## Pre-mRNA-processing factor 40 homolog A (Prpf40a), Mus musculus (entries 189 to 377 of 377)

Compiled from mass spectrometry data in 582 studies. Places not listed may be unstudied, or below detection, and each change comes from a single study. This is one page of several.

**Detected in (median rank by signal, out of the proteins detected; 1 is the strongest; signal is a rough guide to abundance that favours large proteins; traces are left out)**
femur | #2000 of 6200 (1 study)
retina | #1700 of 4500 (10 studies, middle half 1300 to 1800)
mast cells | #2000 of 6600 (1 study)
CT26 cells | #1100 of 2100 (1 study)
kidney tubules | #1900 of 6100 (2 studies, 1500 to 2400)
testis | #2100 of 7200 (5 studies, 1300 to 4300)
liver endothelial cells | #1600 of 4100 (1 study)
morula | #1700 of 4300 (2 studies, 870 to 2500)
distal colon | #2000 of 6000 (1 study)
peritoneal macrophages | #2200 of 6800 (1 study)
colon | #2100 of 6100 (6 studies, 1400 to 3200)
pancreatic epithelial cells | #1900 of 5400 (1 study)
EpH4 cells | #1100 of 1800 (1 study)
glomerulus | #1900 of 5100 (4 studies, 1800 to 3800)
proximal colon | #2100 of 5900 (1 study)
pancreatic islets | #2100 of 5900 (5 studies, 1700 to 2400)
alveolar macrophages | #1700 of 4000 (1 study)
colon crypt stem cells | #1100 of 1600 (1 study)
forearm bone | #2200 of 6400 (1 study)
circle of Willis | #1700 of 4000 (1 study)
Hepa 1-6 cells | #2100 of 6100 (2 studies, 2000 to 2200)
cultured microglia | #2300 of 7000 (1 study)
calvarial osteoblasts | #1900 of 4800 (1 study)
submandibular gland | #1700 of 3900 (1 study)
pelvis | #2200 of 6100 (1 study)
muscle-tendon junction | #1700 of 3400 (1 study)
AML12 cells | #1800 of 4100 (3 studies, 1000 to 1900)
liver | #2100 of 5200 (65 studies, middle half 1500 to 2400)
large intestine | #2500 of 7300 (1 study)
small intestine | #2300 of 6000 (2 studies, 1800 to 2700)
lung | #2300 of 6000 (16 studies, middle half 1700 to 3000)
cortical thymic epithelial cells | #1600 of 2900 (1 study)
kidney | #2200 of 5800 (16 studies, middle half 2000 to 2600)
cerebellum | #2300 of 6000 (7 studies, 1800 to 3100)
mini-oocytes | #2300 of 6000 (1 study)
TtT/GF cells | #1300 of 2000 (1 study)
subcutaneous white adipose tissue | #2500 of 7100 (2 studies, 2100 to 3000)
hippocampal neurons | #2600 of 7300 (2 studies, 2100 to 3100)
ear dermis | #1400 of 2000 (1 study)
3T3-L1 adipocytes | #1700 of 3000 (1 study)
Hoxb8-derived macrophages | #2000 of 4300 (1 study)
pericytes | #2200 of 5000 (1 study)
colon (Mus musculus with Citrobacter rodentium) | #2200 of 4700 (1 study)
lens | #1800 of 3100 (2 studies)
brain | #2400 of 5900 (24 studies, middle half 2200 to 3000)
prefrontal cortex | #2500 of 6200 (3 studies, 2500 to 3300)
nucleus pulposus | #2100 of 4300 (1 study)
granulosa cells | #1800 of 3200 (1 study)
striatum | #2700 of 7200 (4 studies, 1900 to 4100)
pancreas | #2800 of 7400 (2 studies, 2600 to 3000)
epididymal white adipose tissue | #2400 of 5500 (4 studies, 2000 to 4200)
visceral adipose tissue | #2600 of 6300 (2 studies, 1300 to 3800)
gonadal white adipocytes | #2800 of 7600 (1 study)
8-cell embryo | #2000 of 3900 (2 studies, 1600 to 2500)
cardiomyocytes | #2500 of 5800 (2 studies, 2000 to 3000)
cerebral cortex | #2700 of 6700 (8 studies, middle half 2100 to 3100)
primary hepatocytes | #2300 of 4900 (2 studies, 1200 to 3500)
midbrain | #2400 of 5100 (1 study)
hippocampus | #2600 of 5700 (16 studies, middle half 2300 to 3600)
muscle | #2000 of 3500 (2 studies, 1900 to 2200)
gonadal adipose tissue | #2800 of 6400 (1 study)
cecum | #2300 of 4200 (1 study)
calvaria | #2400 of 4600 (1 study)
thalamus | #3300 of 8800 (1 study)
hippocampal CA pyramidal cell layer | #2200 of 3800 (1 study)
stomach | #3200 of 7700 (3 studies, 2200 to 3400)
adipose tissue | #2900 of 6500 (1 study)
liver-recruited macrophages | #2500 of 4600 (1 study)
cortico-hippocampal neurons | #2300 of 4000 (1 study)
thoracic aorta | #3300 of 7900 (1 study)
left atrium | #2700 of 5300 (2 studies, 2100 to 3300)
right atrium | #2700 of 5500 (2 studies, 2100 to 3300)
heart | #2500 of 4600 (11 studies, middle half 1700 to 3100)
subcutaneous adipose tissue | #3000 of 6200 (2 studies, 1900 to 4100)
brown adipose tissue | #2800 of 5300 (6 studies, 2500 to 3800)
MII oocytes | #2900 of 5200 (2 studies, 2800 to 2900)
cultured hippocampal neurons | #2600 of 4400 (1 study)
left ventricle | #2800 of 5000 (2 studies, 2300 to 3400)
retinal progenitor cells | #2800 of 4700 (1 study)
hypothalamus | #3500 of 7100 (3 studies, 2800 to 4600)
aorta | #2900 of 4800 (1 study)
glomeruli | #4200 of 9700 (1 study)
full-grown oocytes | #2800 of 4200 (1 study)
sperm | #3000 of 4700 (2 studies, 2400 to 3600)
late 1-cell embryo | #3200 of 5200 (2 studies, 3100 to 3300)
dorsal root ganglion | #3900 of 7900 (3 studies, 3300 to 4000)
soleus muscle | #3100 of 5000 (3 studies, 2900 to 3400)
late 2-cell embryo | #3300 of 5200 (2 studies, 3100 to 3500)
sciatic nerve | #3800 of 6700 (4 studies, 3100 to 4500)
right ventricle | #3400 of 4900 (3 studies, 2900 to 3400)
hippocampal graft (Homo sapiens with Mus musculus) | #4200 of 7600 (1 study)

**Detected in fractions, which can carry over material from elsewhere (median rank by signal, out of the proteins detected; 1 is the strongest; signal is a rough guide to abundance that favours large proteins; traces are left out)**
liver, pericentric heterochromatin | #46 of 2100 (1 study)
liver, nucleus | #59 of 2800 (1 study)
forebrain excitatory neurons, nucleus | #98 of 2100 (1 study)
embryonic stem cells, chromatin | #180 of 3400 (6 studies, 130 to 400)
embryonic stem cells, nuclear extract | #180 of 3200 (2 studies, 130 to 230)
brain, nucleus | #180 of 3100 (1 study)
early differentiated embryonic stem cells, chromatin | #240 of 4200 (1 study)
pluripotent stem cells, chromatin | #290 of 5600 (1 study)
embryonic fibroblasts, chromatin gradient fraction 4 | #190 of 1900 (1 study)
bone marrow-derived dendritic cells, phagosomes | #220 of 2300 (1 study)
embryonic fibroblasts, chromatin gradient fraction 2 | #220 of 1900 (1 study)
RAW264.7 cells, phagosomes | #270 of 2800 (1 study)
epiblast stem cells, chromatin | #330 of 4000 (1 study)
pachytene/diplotene/diakinesis spermatocytes, chromatin | #250 of 2000 (1 study)
embryonic stem cells, nucleus | #370 of 4200 (3 studies, 90 to 740)
brain, pericentric heterochromatin | #310 of 2800 (1 study)
leptotene/zygotene spermatocytes, chromatin | #250 of 1700 (1 study)
iKras PDAC cells, RNA-bound proteins (OOPS interface) | #300 of 2200 (1 study)
embryonic fibroblasts, chromatin gradient fraction 3 | #200 of 990 (1 study)
embryonic stem cells, mitotic chromosomes | #380 of 3100 (1 study)
embryonic stem cells, cell surface | #230 of 1000 (1 study)
M1 myeloid leukemia cells, cell surface | #230 of 990 (1 study)
C2C12 cells, nucleus | #630 of 5800 (1 study)
bone marrow, cytoplasm | #930 of 7300 (1 study)
stem cells, chromatin | #750 of 4600 (1 study)
induced regulatory T cells, cell surface | #600 of 2400 (1 study)
mesothelial cells, membranes | #1100 of 6000 (1 study)
bone marrow, membranes | #1300 of 8500 (1 study)
liver, nuclear extract | #1200 of 6500 (1 study)
hepatic stellate cells, membranes | #1000 of 3900 (1 study)
small intestinal epithelial cells, membranes | #1400 of 6400 (1 study)
pancreas, soluble fraction | #1100 of 4000 (1 study)
kidney, nuclear extract | #1500 of 7200 (1 study)
brain microvessels, microvascular fragments | #2100 of 9100 (1 study)

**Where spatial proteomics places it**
nucleus | liver, RAW264.7 cells
nucleus, non-chromatin | E14TG2a cells

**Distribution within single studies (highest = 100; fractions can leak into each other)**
liver 100, kidney 94, brain 45
blastocyst 100, 8-cell embryo 59, morula 58, MII oocytes 45, down to 4-cell embryo 28
liver pericentric heterochromatin 100, liver nucleus 49, brain nucleus 16, brain pericentric heterochromatin 9
microglia 100, BV-2 cells 27, cultured microglia 27
liver 100, small intestine 97, kidney 83, spleen 74, down to brain 40
paw skin 100, dorsal root ganglion 41, sciatic nerve 28, dorsal spinal cord 17
fractions of neural stem cells: nucleus 100, whole 29, cytosol 8
fractions of 4T1 cells: small extracellular vesicles 100, 2800 g pellet 57, large extracellular vesicles 50, blebbisomes 15

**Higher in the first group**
mouse oocytes and preimplantation embryos | 8-cell embryo vs 4-cell embryo | 1.9x (n=3)
immortalized mouse macrophages with CRISPR MARCKS knockout | LPS (24 h) vs untreated, in MARCKS knockout cells | 1.5x (n=3)
intestinal epithelial cells isolated from the colon of mice | wild-type Citrobacter rodentium infection vs uninfected | 1.3x (n=2)
kidney of adult mice | unilateral ureteral obstruction vs sham operation | 2.1x (n=5)
liver of BALB/c nude mice | SEKI melanoma xenograft cachexia vs tumour-free controls, females | 1.3x (n=2)
mouse embryonic fibroblast (MEF) cells | osmotic stress (sucrose 450 mosm/L, 24 h) vs control medium, both mock transfected | 1.7x (n=5)
mouse embryonic fibroblast (MEF) cells | osmotic stress (sucrose 450 mosm/L, 24 h) vs control medium, both Bpgm knockdown | 1.7x (n=5)
oocyte-like cells (mini-oocytes) induced in culture from mouse embryonic stem cells vs fully grown oocytes collected from ovaries of mice | 4F mini-oocytes (day 21) vs in vivo fully grown oocytes | 2.2x (n=3)
oocyte-like cells (mini-oocytes) induced in culture from mouse embryonic stem cells vs fully grown oocytes collected from ovaries of mice | 8F mini-oocytes (day 21) vs in vivo fully grown oocytes | 2.8x (n=3)
mouse NIH-3T3 fibroblasts | valinomycin with oleic acid vs valinomycin alone | quantified only in Valinomycin + oleic acid (n=3)
right ventricle of adult mice | high-fat diet, L-NAME and chronic hypoxia vs standard chow diet | 1.5x (n=4)

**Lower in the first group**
kidney of C57BL/6J mice | 4 weeks vs 1 week of age | 1.7x (n=10)
CD11b-positive microglia isolated from cerebrum of mice | APP NL-G-F knock-in vs wild type, 12 months old | 1.7x (n=3)
oocytes isolated from mouse ovaries | postnatal day 15 vs day 10 | 2.1x (n=6)
pancreatic islets of female mice | beta-cell Vps41 knockout vs floxed control | 1.6x (n=3)

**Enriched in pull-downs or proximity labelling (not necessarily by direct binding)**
beta-TC3 mouse pancreatic beta cells | SMNDC1 pull-down vs control pull-down | 12x (n=2)
BioID streptavidin pull-downs from cultured mouse cortical neurons | MECP2 BioID pull-down vs luciferase BioID control | 2.5x (n=3)
ChIP pull-downs of crosslinked chromatin from mouse R1E embryonic stem cells | TRF2 ChIP vs IgG ChIP | 33x (n=4)
co-immunoprecipitations from wild-type mouse embryonic stem cells | EED pull-down vs control IgG | quantified only in EED pull-down (n=3)
streptavidin pull-downs from mouse embryonic stem cells expressing a p300 proximity-labelling fusion | biotin-labelled p300 proximity pull-down vs no-biotin control | 4.6x (n=6)
streptavidin pull-downs from mouse embryonic stem cells | mTurbo-RBM7 (10 min biotin) vs untagged cells (10 min biotin) | 430x (n=3)
anti-KLF5 and control IgG immunoprecipitations from mouse E14 embryonic stem cells | KLF5 antibody pull-down vs IgG control | quantified only in ESC KLF5 (n=3)
ChIP pull-downs of crosslinked chromatin from mouse liver | TRF2 ChIP vs IgG ChIP | 120x (n=4)
pull-downs with avidin beads from mouse liver lysate | RACK2 pull-down vs beads without RACK2, both with 10 uM KIKIC peptide | 3.8x (n=2)
RIME antibody pull-downs from mouse Neuro-2a cells | anti-ARGLU1 pull-down vs IgG, both dexamethasone-treated | 17x (n=2)
streptavidin pull-downs of biotinylated proteins from S-phase synchronized mouse NIH3T3 cells | MCM2-TurboID pull-down vs control | 2.2x (n=2)
anti-CHD1 pull-downs of crosslinked chromatin from mouse prostate adenocarcinoma epithelial cells vs anti-IgG pull-downs of crosslinked chromatin from mouse prostate adenocarcinoma epithelial cells | CHD1 antibody pull-down vs IgG control pull-down | quantified only in CHD1 RIME (n=2)

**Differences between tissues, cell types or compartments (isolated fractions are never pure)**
Mus musculus | brain capillary fraction vs whole brain lysate | 2.9x higher (n=4)
Mus musculus | isolated brain endothelial cells vs full brain tissue | 4.5x higher (n=4)
Mus musculus | dentate gyrus granule cells vs CA pyramidal cells | 4.3x higher (n=2)
Mus musculus | dorsal spinal cord vs dorsal root ganglia | 2.3x lower (n=6)
fractions of E14 mouse embryonic stem cells | nuclear extract vs cytosolic fraction | 12x higher (n=2)
Mus musculus | kidney vs brain | 2.1x higher (n=2)
Mus musculus | liver vs brain | 2.2x higher (n=2)
Mus musculus nuclear extract | lung vs liver, ZT7 | 3x lower (n=3)
mouse neural stem cells | nucleus vs whole cell input | 3.5x higher (n=4)
mouse neural stem cells | nucleus vs cytosol | 12x higher (n=4)
Mus musculus | podocytes vs endothelial cells | 1.5x lower (n=5)
Mus musculus | outer nuclear layer vs photoreceptor segments, in control mice | 3.4x higher (n=6)
Mus musculus | epithelial cell-enriched fraction vs whole jejunum tissue | 1.6x higher (n=9)
Mus musculus T-cell blasts | TIS vs parental cell lysate | 3.9x lower (n=3)
Mus musculus T-cell blasts | exosomes vs parental cell lysate | 2.2x lower (n=3)
Mus musculus T-cell blasts | TIS vs parental cell lysate | 2.3x lower (n=3)

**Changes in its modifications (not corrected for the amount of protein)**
S34 phosphorylation (Q9R1C7): quiescent primary lung fibroblasts from mice, grown to confluence in culture | 32 °C vs 37 °C, both in 350 mOsm/l medium | 1.7x lower (n=2)
S830 phosphorylation (Q9R1C7): hippocampus of adult male C57BL/6N mice | pilocarpine-induced status epilepticus vs mock treatment, both 24 h after, diazepam given to both | 4x higher (n=4)
S881 phosphorylation (Q9R1C7): mouse Ba/F3 pro-B cells expressing JAK2 V617F | Ybx1 shRNA knockdown vs non-targeting shRNA | 4.1x higher (n=4)
S881 phosphorylation (Q9R1C7): mouse Ba/F3 cells expressing FLT3-ITD with the insertion in the juxtamembrane domain | quizartinib (24 h) vs untreated | 1.9x higher (n=4)
S929 phosphorylation (Q9R1C7): mouse NIH3T3 cell clones stably expressing human Erk1 | BVD-523 vs no inhibitor, Erk1 R84S, day 3 | 4.2x higher (n=3)
S934 phosphorylation (Q9R1C7): mouse NIH3T3 cell clones stably expressing human Erk1 | day 3 vs day 1 after plating, Erk1 R84H | 11x higher (n=3)
S934 phosphorylation (Q9R1C7): mouse NIH3T3 cell clones stably expressing human Erk1 | BVD-523 vs no inhibitor, Erk1 R84S, day 3 | 3.2x higher (n=3)
T369 phosphorylation (Q9R1C7): mouse Ba/F3 pro-B cells expressing JAK2 | JAK2 V617F vs wild-type JAK2, both untreated | quantified only in WT untreated (n=4)
T369 phosphorylation (Q9R1C7): mouse Ba/F3 cells expressing FLT3-ITD with the insertion in the juxtamembrane domain | quizartinib (24 h) vs untreated | 1.5x lower (n=4)
T369 phosphorylation (Q9R1C7): quiescent primary lung fibroblasts from mice, grown to confluence in culture | 32 °C vs 37 °C, both in 350 mOsm/l medium | 1.7x lower (n=2)
T886 phosphorylation (Q9R1C7): mouse Ba/F3 pro-B cells expressing JAK2 | JAK2 V617F vs wild-type JAK2, both untreated | quantified only in WT untreated (n=4)